**Polar metabolites in mouse kidney tissue**

Kidneys were collected from untreated young adult mice of a mixed C57BL/6J;129/SvJ background and snap frozen. Polar metabolites were then extracted and profiled by hydrophilic interaction LC-MS. The kidney is the main site of the first step of creatine synthesis and of net arginine production from citrulline, which is the background for the cancer metabolism study these samples supported.

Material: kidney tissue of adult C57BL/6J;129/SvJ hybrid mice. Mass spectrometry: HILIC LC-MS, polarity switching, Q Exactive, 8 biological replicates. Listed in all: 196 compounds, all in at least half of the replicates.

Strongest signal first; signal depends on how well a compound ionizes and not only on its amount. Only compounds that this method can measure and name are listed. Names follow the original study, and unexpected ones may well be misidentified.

  Glycerophosphocholine
  Carnitine
  Betaine
  Phosphocholine
  Choline
  Creatine
  CAR 2:0
  Taurine
  Lactic acid
  Glutamic acid
  Proline
  Glutamine
  Hypoxanthine
  Guanidoacetic acid
  Nicotinamide
  Malic acid
  Adenosine
  AMP
  Valine
  Citric acid
  CAR 3:0
  Deoxycarnitine
  Pyroglutamic acid
  Inosine
  Phenylalanine
  Gluconic acid
  Creatinine
  Methionine
  Adenine
  Glutathione
  Aspartic acid
  CAR 4:0
  Glycerol 3-phosphate
  Leucine
  Succinic acid
  Arginine
  Glycerophosphoethanolamine
  Histidine
  Tyrosine
  5-Aminovaleric acid
  CAR 4:0;OH
  NAD+
  Isoleucine
  CAR 5:0;OH
  Phosphoethanolamine
  Threonine
  Alanine
  Xanthine
  Tryptophan
  Uridine
  Pantothenic acid
  CAR 16:0
  Pipecolic acid
  N2-Acetylornithine
  N6,N6,N6-Trimethyllysine
  IMP
  4-Guanidinobutanoic acid
  Glycerophosphoglycerol
  Ureidopropionic acid
  CAR 18:1
  Uracil
  UDP-N-acetylglucosamine
  Glycine
  Glutarylcarnitine
  Lysine
  5'-Methylthioadenosine
  NADH
  Guanosine
  Cytidine
  UMP
  CAR 18:2
  CAR 5:0
  CAR 18:0
  Uric acid
  Citrulline
  Fumaric acid
  UDP-glucose
  Hippuric acid
  GMP
  Dimethylarginine
  gamma-Glutamylglutamic acid
  N6-Acetyllysine
  N-Acetylaspartic acid
  Nicotinamide riboside
  beta-Alanine
  Glucose
  S-Adenosylhomocysteine
  Glutathione disulfide
  Cysteinylglycine disulfide
  Succinylcarnitine or Methylmalonylcarnitine
  Aminoadipic acid
  ADP-ribose
  Glucuronic acid
  CAR 14:0
  Guanine
  4-Hydroxyproline
  CAR 16:1
  N-Acetylserine
  Indoxyl sulfate
  CAR 3:0;DC
  FAD
  Thiamine
  ADP
  Pentose phosphate
  N-Acetylasparagine
  Anserine
  CDP-choline
  Carnosine
  Cyclic ADP-ribose
  S-Adenosylmethionine
  gamma-Glutamylcysteine
  N-Acetylhexosamine
  Serine
  Phenol sulfate
  NMN
  gamma-Glutamylglutamine
  gamma-Glutamylphenylalanine
  gamma-Glutamylglycine
  Asparagine
  Homocitrulline
  N-Acetylglutamine
  N-Acetylglutamic acid
  Aconitic acid
  N-Acetylhistidine
  CDP-ethanolamine
  CAR 14:1
  Fructose 6-phosphate
  Hexanoylglycine
  NADP+
  Glucose 6-phosphate
  3-Hydroxytrimethyllysine
  Indole-3-lactic acid
  4-Hydroxyphenyllactic acid
  CAR 16:2
  gamma-Glutamylvaline
  Ornithine
  CoA
  N-Acetylhexosamine phosphate
  N-Acetylmethionine
  Orotic acid
  CMP
  2-Oxoglutaric acid
  Sedoheptulose 7-phosphate
  Pseudouridine
  XMP
  Hypotaurine
  2-Phosphoglyceric acid or 3-Phosphoglyceric acid
  N-Acetylarginine
  CAR 16:0;OH
  Phosphoenolpyruvic acid
  Adenylosuccinic acid
  Glycerophosphoinositol
  Dihydroxyacetone phosphate or Glyceraldehyde 3-phosphate
  gamma-Glutamylproline
  Methionine sulfoxide
  CAR 14:2
  NADPH
  Orotidine
  Ophthalmic acid
  epsilon-(gamma-Glutamyl)lysine
  Acetyl-CoA
  N-Acetylneuraminic acid
  Homocysteine
  Argininosuccinic acid
  Succinyladenosine
  CAR 16:1;OH
  Cysteinylglycine
  Glycylglycine
  Hexosamine phosphate
  CAR 14:1;OH
  Homoarginine
  N-Acetylphenylalanine
  Xanthosine
  GDP-fucose
  CMP-N-acetylneuraminic acid
  Dihydroorotic acid
  CAR 16:2;OH
  4-Hydroxyphenylpyruvic acid
  ATP
  GDP-glucose
  Kynurenic acid
  Indole-3-pyruvic acid
  Xanthurenic acid
  cAMP
  Hexanoylglutamine
  N-Formylkynurenine
  UDP
  Cystathionine
  GDP
  beta-Citrylglutamic acid
  N-Carbamoylaspartic acid
  AICAR
  S-(2-Succinyl)cysteine
  N-Acetylaspartylglutamic acid
  dTMP
  S-Succinylglutathione

Glycerophosphocholine and betaine rank near the top, alongside carnitine; both are organic osmolytes that accumulate in the renal medulla. Guanidinoacetic acid, the product of the kidney's arginine:glycine amidinotransferase and the precursor of creatine, is prominent.